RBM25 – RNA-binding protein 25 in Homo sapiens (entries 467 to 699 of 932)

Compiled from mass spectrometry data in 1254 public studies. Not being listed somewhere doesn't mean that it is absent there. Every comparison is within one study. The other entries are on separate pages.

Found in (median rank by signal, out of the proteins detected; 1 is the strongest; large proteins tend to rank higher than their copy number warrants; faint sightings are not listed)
- hCMEC/D3 cells; rank 1400 of 5500 (2 studies, 1300 to 1500)
- HEK293T cells (Homo sapiens with Human immunodeficiency virus 2); rank 540 of 820 (1 study)
- meibomian gland carcinoma cells; rank 1200 of 3800 (1 study)
- ECRF24 cells; rank 1100 of 3300 (1 study)
- aortic smooth muscle cells; rank 1400 of 5300 (1 study)
- pheochromocytoma cells; rank 1100 of 3600 (1 study)
- LNCaP-abl cells; rank 830 of 1900 (1 study)
- HFE cells; rank 780 of 1700 (1 study)
- ACHN cells; rank 1100 of 3400 (1 study)
- endothelial colony forming cells; rank 1800 of 8300 (1 study)
- Caki-1 cells; rank 1000 of 2800 (2 studies, 940 to 1100)
- kidney endothelial cells; rank 1800 of 8500 (1 study)
- LM3 cells; rank 1400 of 5300 (1 study)
- induced regulatory T cells; rank 1100 of 3500 (1 study)
- induced neurons; rank 1500 of 5900 (5 studies, 70 to 2000)
- iPSC-derived astrocytes; rank 1600 of 6800 (4 studies, 960 to 3300)
- pancreatic tumor; rank 1700 of 7600 (3 studies, 1000 to 1700)
- H460 cells; rank 1300 of 4800 (2 studies, 530 to 2200)
- MNT-1 cells; rank 1500 of 5800 (2 studies, 1400 to 1500)
- HGEK-16 gingival keratinocytes (Homo sapiens with Aggregatibacter actinomycetemcomitans); rank 1100 of 3300 (1 study)
- lung endothelial cells; rank 1800 of 8500 (1 study)
- activated CD4+ T cells; rank 1200 of 3400 (1 study)
- articular chondrocytes; rank 1700 of 7200 (1 study)
- iPSC-derived endothelial cells; rank 1600 of 6700 (1 study)
- HD-MB03 cells; rank 1300 of 4300 (2 studies)
- U-87 MG cells; rank 1400 of 5200 (4 studies, 960 to 2000)
- MO3.13 cells; rank 820 of 1700 (3 studies, 460 to 1200)
- colon cancer cells; rank 1600 of 6100 (1 study)
- SK-N-BE(2)-C cells; rank 1400 of 4700 (1 study)
- Hs 766T cells; rank 1000 of 2700 (1 study)
- A375R cells; rank 1500 of 5600 (1 study)
- placental villi (Homo sapiens with Zika virus); rank 1100 of 3200 (1 study)
- dermal lymphatic endothelial cells; rank 1400 of 4600 (1 study)
- UPMM2 cells; rank 1100 of 3000 (1 study)
- stem cell-derived islets; rank 1400 of 4700 (1 study)
- KGN cells; rank 1300 of 4100 (3 studies, 1300 to 2300)
- LGG275 astrocytoma cells; rank 1500 of 5300 (1 study)
- iPSC-derived cortical neurons; rank 1500 of 5500 (2 studies, 1400 to 1600)
- KM12SM cells; rank 1700 of 6700 (1 study)
- AsPC-1 cells; rank 1300 of 4000 (3 studies, 670 to 1400)
- induced hepatocytes; rank 1600 of 5900 (1 study)
- bone marrow leukemic blasts; rank 950 of 2200 (1 study)
- MKN cells; rank 960 of 2200 (1 study)
- HFF-1 cells (Homo sapiens with Human betaherpesvirus 5); rank 1400 of 5100 (1 study)
- SCC61 cells; rank 1200 of 3300 (1 study)
- MCF10A cells; rank 1400 of 4500 (10 studies, middle half 980 to 1400)
- frontal lobe; rank 1100 of 3000 (1 study)
- adrenal gland; rank 1600 of 6300 (3 studies, 1600 to 2500)
- OCI cells; rank 1100 of 2900 (1 study)
- pelvis; rank 1500 of 5400 (1 study)
- SUP-T1 cells; rank 1100 of 2700 (2 studies, 960 to 1200)
- NUGC cells; rank 980 of 2200 (1 study)
- MelJuSo cells; rank 1500 of 5000 (2 studies, 1000 to 1900)
- OE33 cells; rank 1400 of 4600 (2 studies, 1200 to 1600)
- BEAS-2B cells; rank 1500 of 5200 (2 studies, 1200 to 1800)
- placental villi; rank 1200 of 3200 (1 study)
- MDA-MB-415 cells; rank 1300 of 4000 (1 study)
- intestinal organoids; rank 720 of 1200 (2 studies, 440 to 1000)
- 3D bone model; rank 1200 of 3300 (1 study)
- bronchial epithelial cells; rank 1400 of 4600 (2 studies, 1100 to 1800)
- NCI-H838 cells; rank 1200 of 3100 (1 study)
- LUHMES cells; rank 1500 of 4700 (2 studies, 1100 to 1800)
- Capan-2 cells; rank 1100 of 2400 (3 studies, 820 to 1400)
- kidney tubulointerstitium; rank 1800 of 6800 (1 study)
- IMR-32 cells; rank 1200 of 3200 (1 study)
- head and neck squamous cell carcinoma tumor; rank 2100 of 9200 (1 study)
- H441 cells; rank 1900 of 7600 (3 studies, 300 to 2000)
- exocrine pancreas parenchyma; rank 1700 of 5900 (1 study)
- paraganglioma; rank 1300 of 3500 (1 study)
- HGEK-16 gingival keratinocytes; rank 1200 of 3100 (1 study)
- HGEK-16 gingival keratinocytes (Homo sapiens with Aggregatibacter aphrophilus); rank 1200 of 3300 (1 study)
- monocyte-derived macrophages; rank 1600 of 5700 (6 studies, 530 to 2200)
- BT12 cells; rank 1100 of 2400 (1 study)
- 2102Ep cells; rank 1200 of 3200 (1 study)
- nasal epithelium ALI culture (Homo sapiens with Severe acute respiratory syndrome coronavirus 2); rank 1400 of 4300 (1 study)
- triple-negative breast cancer cells; rank 1000 of 2300 (1 study)
- WI-38 cells; rank 1100 of 2500 (1 study)
- esophagus; rank 1700 of 5800 (3 studies, 1600 to 2200)
- liver endothelial cells; rank 2000 of 8400 (1 study)
- RT-112 cells; rank 1100 of 2600 (2 studies, 590 to 1600)
- EGI-1 cells; rank 1700 of 5800 (1 study)
- ReN-derived astrocytes; rank 1100 of 2300 (1 study)
- differentiated neurons; rank 1300 of 3200 (1 study)
- prefrontal cortex; rank 2100 of 8500 (1 study)
- iPSC-derived midbrain dopaminergic neurons; rank 1800 of 6800 (2 studies, 1500 to 2200)
- teratoma; rank 1300 of 3400 (1 study)
- cardiac endothelial cells; rank 2000 of 8400 (1 study)
- iPSC-derived microglia; rank 1800 of 6500 (3 studies, 1400 to 2000)
- prostate; rank 1500 of 4700 (2 studies)
- OMM2.5 cells; rank 1300 of 3400 (1 study)
- osteoblasts; rank 1900 of 7100 (1 study)
- HGEK-16 gingival keratinocytes (Homo sapiens with Aggregatibacter aphrophilus with Aggregatibacter actinomycetemcomitans); rank 1300 of 3300 (1 study)
- glioblastoma stem cells; rank 1200 of 2900 (2 studies, 770 to 1700)
- skin-derived mast cells; rank 1400 of 4100 (1 study)
- C3A cells; rank 1300 of 3400 (1 study)
- umbilical cord blood; rank 1100 of 2200 (1 study)
- bone marrow plasma cells; rank 1600 of 4900 (2 studies, 1100 to 2100)
- HFF-1 cells; rank 1600 of 4700 (4 studies, 1300 to 2000)
- MFM223 and MDA-MB-231 cells; rank 1900 of 6900 (1 study)
- IGROV1 cells; rank 1600 of 5200 (1 study)
- blood outgrowth endothelial cells; rank 2100 of 8300 (1 study)
- nasal epithelium ALI culture; rank 1500 of 4300 (1 study)
- vertebra; rank 1700 of 5700 (1 study)
- LX-2 cells; rank 2000 of 7300 (2 studies, 1300 to 2700)
- lung; rank 1600 of 4700 (7 studies, 840 to 2300)
- breast tumor; rank 1600 of 4600 (5 studies, 1000 to 2100)
- SCaBER cells; rank 1700 of 5400 (1 study)
- patient-derived tumoroids; rank 1900 of 6600 (1 study)
- embryo; rank 820 of 1200 (1 study)
- colorectal tumor; rank 1500 of 4000 (5 studies, 1200 to 2000)
- patient-derived glioblastoma cells; rank 1500 of 4100 (1 study)
- pleura; rank 1800 of 5500 (1 study)
- HMEC-1 cells; rank 1400 of 3300 (1 study)
- monocyte-derived dendritic cells; rank 1100 of 2100 (1 study)
- colorectal adenoma; rank 1700 of 5200 (2 studies, 1300 to 2200)
- HCT-15 cells; rank 1900 of 5900 (2 studies, 1200 to 2600)
- dental pulp stem cells; rank 1600 of 4400 (1 study)
- N/TERT keratinocytes; rank 1700 of 4700 (1 study)
- amniotic fluid cells; rank 1300 of 2700 (1 study)
- RD cells (Homo sapiens with Enterovirus A71); rank 1200 of 2600 (1 study)
- CHLA-266 cells; rank 1300 of 2700 (1 study)
- organotypic epidermis; rank 2000 of 6700 (1 study)
- NCI-H1650 cells; rank 1400 of 3300 (1 study)
- MDA-MB-436 cells; rank 990 of 1600 (1 study)
- skin fibroblasts; rank 1600 of 4100 (7 studies, 1300 to 2700)
- blood neutrophils; rank 1500 of 3800 (9 studies, middle half 1200 to 1600)
- lung tumor; rank 1700 of 4700 (5 studies, 1200 to 2800)
- lung microvascular endothelial cells; rank 1700 of 4600 (1 study)
- Panc 10.05 cells; rank 1900 of 5500 (1 study)
- hepatic stellate cells; rank 2000 of 6400 (1 study)
- colon goblet cells; rank 2100 of 6800 (1 study)
- olfactory mucosa; rank 1500 of 3300 (1 study)
- dermal fibroblasts; rank 1900 of 5700 (9 studies, middle half 1600 to 2800)
- adipose tissue mast cells; rank 1400 of 3000 (1 study)
- differentiated neural progenitor cells; rank 2000 of 5900 (1 study)
- pancreatic cancer cell lines; rank 1500 of 3500 (1 study)
- liver spheroids; rank 2000 of 5900 (1 study)
- skull bone marrow; rank 1700 of 4300 (1 study)
- CD4+ CAR-T cells; rank 1900 of 5100 (1 study)
- H226 cells; rank 1500 of 3100 (1 study)
- cholangiocytes; rank 2300 of 7500 (1 study)
- neutrophils; rank 1400 of 3100 (4 studies, 760 to 1800)
- bone marrow mesenchymal stem cells; rank 1900 of 5500 (2 studies, 1800 to 2000)
- skin mast cells; rank 1400 of 2900 (1 study)
- CFPAC-1 cells; rank 1200 of 2200 (2 studies, 1000 to 1400)
- cardiac organoids; rank 1900 of 5200 (2 studies, 720 to 3100)
- craniopharyngioma; rank 1600 of 3600 (1 study)
- olfactory neuroepithelial cells; rank 1400 of 2900 (1 study)
- SK-HEP-1 cells; rank 1600 of 3600 (1 study)
- iPSC-derived macrophages; rank 1800 of 4500 (4 studies, 1400 to 2600)
- mesenchymal stem cells; rank 1800 of 4800 (4 studies, 1200 to 2200)
- synovial membrane; rank 2200 of 7000 (1 study)
- exocrine pancreas; rank 2000 of 5800 (2 studies, 1900 to 2200)
- HMy2.C1R cells; rank 2300 of 7700 (1 study)
- iPSC-derived midbrain progenitor cells; rank 2200 of 6700 (1 study)
- keratinocytes; rank 1700 of 4100 (6 studies, 980 to 2100)
- ES-2 cells; rank 1900 of 4800 (1 study)
- D283 Med cells; rank 2600 of 9600 (1 study)
- bone marrow mesenchymal progenitor cells; rank 1600 of 3500 (1 study)
- cerebellum; rank 1700 of 3700 (2 studies, 1600 to 1800)
- WPMY-1 cells; rank 1500 of 3100 (1 study)
- SNU-387 cells; rank 2200 of 6300 (2 studies, 2000 to 2300)
- intracellular in epithelial cells (Pseudomonas aeruginosa with Homo sapiens); rank 1800 of 4200 (1 study)
- liver; rank 1900 of 4800 (16 studies, middle half 1700 to 2800)
- neuroepithelial stem cells; rank 1600 of 3200 (1 study)
- colon mucosa; rank 1700 of 3700 (4 studies, 1400 to 1700)
- NIH:OVCAR-3 cells; rank 1900 of 4900 (1 study)
- glioblastoma tumor; rank 1600 of 3100 (1 study)
- UMRC-2 cells; rank 1400 of 2400 (1 study)
- QH cells; rank 1700 of 3500 (1 study)
- pancreatic stroma; rank 2000 of 5300 (1 study)
- anus; rank 1400 of 2600 (1 study)
- mature monocyte-derived dendritic cells (Homo sapiens with human herpesvirus 1); rank 1700 of 3800 (1 study)
- macrophages; rank 1700 of 3900 (1 study)
- CD8+ T cell clones; rank 1500 of 2800 (1 study)
- lung adenocarcinoma cells; rank 2400 of 7100 (2 studies, 630 to 4100)
- internal thoracic artery endothelial cells; rank 1500 of 3000 (1 study)
- SK-MEL-239 cells; rank 1900 of 4700 (1 study)
- blastocyst; rank 2100 of 5800 (1 study)
- Huh-7 Lunet cells; rank 1500 of 2700 (1 study)
- foreskin fibroblasts; rank 1600 of 3000 (3 studies, 970 to 1700)
- brainstem organoids; rank 1600 of 3000 (1 study)
- skull; rank 1800 of 4200 (2 studies, 1800 to 1900)
- PANC-1 and stellate cell co-culture; rank 1300 of 2000 (1 study)
- podocytes; rank 1500 of 2700 (2 studies, 1300 to 1600)
- ileum; rank 1700 of 3500 (1 study)
- heart; rank 1600 of 3200 (2 studies, 350 to 2900)
- pancreatic stellate cells; rank 1900 of 4200 (1 study)
- skin; rank 2000 of 4700 (5 studies, 1100 to 2700)
- epidermis of skin equivalent; rank 1700 of 3700 (1 study)
- ovarian carcinoma; rank 1900 of 4400 (1 study)
- circulating osteoprogenitor cells; rank 1500 of 2900 (1 study)
- monocyte-derived mature dendritic cells (Homo sapiens with Human alphaherpesvirus 1); rank 1800 of 3900 (1 study)
- breast; rank 2400 of 6600 (2 studies, 880 to 3800)
- Huh7 cells (Homo sapiens with Zika virus); rank 1200 of 1800 (1 study)
- HFFF-TERT fibroblasts (Homo sapiens with human cytomegalovirus); rank 2200 of 5800 (1 study)
- CaOV3 cells; rank 2100 of 5000 (1 study)
- cultured adipocytes; rank 2300 of 6000 (1 study)
- metastatic pancreatic ductal adenocarcinoma tumor; rank 2400 of 7000 (1 study)
- cortical neurons; rank 1400 of 2200 (1 study)
- MCF7-TR cells; rank 1600 of 3100 (1 study)
- Huh7 cells (Homo sapiens with Dengue virus); rank 1300 of 1800 (1 study)
- mature monocyte-derived dendritic cells (Homo sapiens with human herpesvirus 2); rank 1800 of 3800 (1 study)
- monocyte-derived mature dendritic cells; rank 1800 of 3900 (1 study)
- Purkinje cells; rank 1700 of 3400 (1 study)
- hepatocyte spheroids; rank 1700 of 3100 (2 studies, 1300 to 2000)
- hepatocytes; rank 2100 of 4800 (4 studies, 1200 to 3100)
- monocyte-derived mature dendritic cells (Homo sapiens with Human alphaherpesvirus 2); rank 1900 of 3900 (1 study)
- mature monocyte-derived dendritic cells; rank 1900 of 3800 (1 study)
- liver metastasis; rank 2600 of 7000 (1 study)
- microglia; rank 2600 of 7200 (1 study)
- RERF-LC-KJ cells; rank 1700 of 3300 (1 study)
- primary hepatocytes; rank 2200 of 4900 (3 studies, 820 to 2900)
- Tig120 fibroblasts; rank 1800 of 3500 (1 study)
- glioblastoma primary cells; rank 1700 of 3200 (1 study)
- C1R cells; rank 1500 of 2200 (1 study)
- synovial fibroblasts; rank 2400 of 6000 (1 study)
- iPSC-derived dopaminergic neurons; rank 3000 of 8800 (1 study)
- pancreatic islets; rank 2200 of 4700 (3 studies, 1400 to 2200)
- skeletal muscle myotubes; rank 1900 of 3600 (1 study)
- HFF-1 cells (Homo sapiens with Monkeypox virus); rank 1800 of 3000 (1 study)
- KURAMOCHI cells; rank 2300 of 5100 (1 study)
- tumor interstitial fluid; rank 1500 of 2200 (1 study)
- bone marrow mesenchymal stromal cells; rank 2300 of 4800 (2 studies, 2200 to 2300)
- kidney; rank 2100 of 4200 (4 studies, 1100 to 3400)
- alveolar type 2 epithelial cells; rank 1700 of 2600 (1 study)
- perirhinal cortex; rank 2300 of 4900 (1 study)
- CA1 region of hippocampus; rank 2400 of 5300 (1 study)
- cytotrophoblast progenitor cells; rank 1900 of 2900 (1 study)
- intestinal organoid monolayers (Homo sapiens with microbial community); rank 2700 of 6300 (1 study)
- bile duct; rank 2300 of 4600 (1 study)
- intestine; rank 1800 of 2600 (1 study)
- sonicate fluid; rank 1800 of 2700 (1 study)